## WD repeat-containing protein 64 (Wdr64) in Mus musculus

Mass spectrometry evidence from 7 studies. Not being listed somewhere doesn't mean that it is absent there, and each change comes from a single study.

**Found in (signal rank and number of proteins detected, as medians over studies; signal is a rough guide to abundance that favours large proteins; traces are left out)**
- sperm: rank 900 of 4600 (2 studies, 890 to 910)
- lung: rank 3900 of 6000 (2 studies, 1800 to 6100)
- testis: rank 3900 of 5900 (3 studies, 950 to 3900)